== Mouse CD8+ T cells expanded ex vivo with the TLR9 agonist CpG ODN 1668 versus vehicle ==

CD8+ T cells from mouse spleen were expanded ex vivo with or without CpG ODN 1668, a synthetic oligonucleotide that activates Toll-like receptor 9. In the mouse, TLR9 is expressed by B cells, dendritic cells and macrophages, and little if at all by T cells. CpG is usually thought of as an adjuvant acting through dendritic cells, but this study found that in these cultures the T cells are shaped indirectly through CpG-activated B cells, not dendritic cells. T cells made this way are being studied as more persistent and effective products for adoptive transfer against melanoma.

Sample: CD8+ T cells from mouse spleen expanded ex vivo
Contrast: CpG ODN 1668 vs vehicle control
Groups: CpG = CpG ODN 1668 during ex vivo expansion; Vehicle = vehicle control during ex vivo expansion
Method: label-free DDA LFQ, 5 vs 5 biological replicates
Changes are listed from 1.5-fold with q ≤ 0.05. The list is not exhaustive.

Of 2369 proteins tested, 15 were higher and 33 lower in “CpG” than in “Vehicle”.

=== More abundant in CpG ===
Gbp5 (Guanylate-binding protein 5) [Q8CFB4]: 5.1-fold, 5/5 agree, q=0.0004; Il2ra (Interleukin-2 receptor subunit alpha) [P01590]: 4.7-fold, 5/5 agree, q=0.001; Rbpj (Recombining binding protein suppressor of hairless) [P31266]: 2.8-fold, 5/5 agree, q=0.0007; Casp6 (Caspase-6) [O08738]: 2.6-fold, 5/5 agree, q=0.005; Gm2a (Ganglioside GM2 activator) [Q60648]: 2.3-fold, 5/5 agree, q=0.002; Satb1 (DNA-binding protein SATB1) [Q60611]: 1.9-fold, 5/5 agree, q=0.0004; Gpd2 (Glycerol-3-phosphate dehydrogenase, mitochondrial) [Q64521]: 1.7-fold, 5/5 agree, q=0.005; Aco2 (Aconitate hydratase, mitochondrial) [Q99KI0]: 1.7-fold, 5/5 agree, q=0.001; Chd4 (Chromodomain-helicase-DNA-binding protein 4) [Q6PDQ2]: 1.7-fold, 5/5 agree, q=0.03; Cd2 (T-cell surface antigen CD2) [P08920]: 1.7-fold, 5/5 agree, q=0.01; Snrpd1 (Small nuclear ribonucleoprotein Sm D1) [P62315]: 1.7-fold, 5/5 agree, q=0.03; Ass1 (Argininosuccinate synthase) [P16460]: 1.6-fold, 5/5 agree, q=0.01; Igtp (Immunity-related GTPase family M protein 3) [Q9DCE9]: 1.6-fold, 5/5 agree, q=0.03; Acadl (Long-chain specific acyl-CoA dehydrogenase, mitochondrial) [P51174]: 1.6-fold, 5/5 agree, q=0.02; Coro7 (Coronin-7) [Q9D2V7]: 1.5-fold, 5/5 agree, q=0.03.

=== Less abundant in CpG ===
Gzme (Granzyme E) [P08884]: 11-fold, 3/3 agree, q=0.0004; Gzmc (Granzyme C) [P08882]: 5.8-fold, 5/5 agree, q=8e-05; Prf1 (Perforin-1) [P10820]: 5.8-fold, 3/3 agree, q=0.001; Gzmg (Granzyme G) [P13366]: 4.9-fold, 4/4 agree, q=0.0007; Gzmd (Granzyme D) [P11033]: 4.9-fold, 2/2 agree, q=0.02; Anxa1 (Annexin A1) [P10107]: 4.9-fold, 5/5 agree, q=0.0003; Lgals3 (Galectin-3) [P16110]: 4.2-fold, 5/5 agree, q=2e-06; Inpp4b (Type II inositol 3,4-bisphosphate 4-phosphatase) [Q6P1Y8]: 3.3-fold, 5/5 agree, q=0.001; Serpinb9 (Leukocyte elastase inhibitor) [O08797]: 2.6-fold, 5/5 agree, q=0.02; S100a6 (Protein S100-A6) [P14069]: 2.3-fold, 5/5 agree, q=0.009; Xdh (Xanthine dehydrogenase/oxidase) [Q00519]: 2.1-fold, 4/4 agree, q=0.05; Lasp1 (LIM and SH3 domain protein 1) [Q61792]: 2.1-fold, 5/5 agree, q=0.0006; Gabarapl2 (Gamma-aminobutyric acid receptor-associated protein-like 2) [P60521]: 2-fold, 3/3 agree, q=0.04; Arsb (Arylsulfatase B) [P50429]: 2-fold, 5/5 agree, q=0.006; Hpcal1/Hpca (Hippocalcin-like protein 1) [P62748]: 2-fold, 5/5 agree, q=0.03; Gzmb (Granzyme B(G,H)) [P04187]: 1.9-fold, 5/5 agree, q=0.0001; Pstpip1 (Proline-serine-threonine phosphatase-interacting protein 1) [P97814]: 1.9-fold, 5/5 agree, q=0.02; Sh2d1a (SH2 domain-containing protein 1A) [O88890]: 1.9-fold, 4/4 agree, q=0.02; Stat4 (Signal transducer and activator of transcription 4) [P42228]: 1.8-fold, 5/5 agree, q=0.02; Gimap4 (GTPase IMAP family member 4) [Q99JY3]: 1.8-fold, 5/5 agree, q=0.0002; Snx1 (Sorting nexin-1) [Q9WV80]: 1.7-fold, 5/5 agree, q=0.03; Ripk3 (Receptor-interacting serine/threonine-protein kinase 3) [Q9QZL0]: 1.7-fold, 5/5 agree, q=0.02.
Trpv2 (Transient receptor potential cation channel subfamily V member 2) [Q9WTR1]: 1.7-fold, 5/5 agree, q=0.05; Tubb6 (Tubulin beta-6 chain) [Q922F4]: 1.7-fold, 5/5 agree, q=0.03; Rnf213 (E3 ubiquitin-protein ligase RNF213) [E9Q555]: 1.6-fold, 5/5 agree, q=0.03; Gvin1 (Interferon-induced very large GTPase 1) [Q80SU7]: 1.6-fold, 5/5 agree, q=0.001; Ahnak (AHNAK nucleoprotein) [E9Q616]: 1.6-fold, 5/5 agree, q=0.002; Vasp (Vasodilator-stimulated phosphoprotein) [P70460]: 1.6-fold, 5/5 agree, q=0.009; Ap3b1 (AP-3 complex subunit beta-1) [Q9Z1T1]: 1.6-fold, 5/5 agree, q=0.02; Nptn (Neuroplastin) [P97300]: 1.6-fold, 5/5 agree, q=0.04; Ctsd (Cathepsin D) [P18242]: 1.5-fold, 5/5 agree, q=0.02; Zyx (Zyxin) [Q62523]: 1.5-fold, 5/5 agree, q=0.03; S100a10 (Protein S100-A10) [P08207]: 1.5-fold, 5/5 agree, q=0.04.

Cytotoxic granule proteins are lower with CpG, including perforin-1 and granzymes B, C, D, E and G, and so are annexin A1 and galectin-3. The IL-2 receptor alpha chain (CD25) is among the most increased proteins. Because the T cells were expanded in cultures that contained other splenocytes, minor carryover of non-T-cell proteins is possible.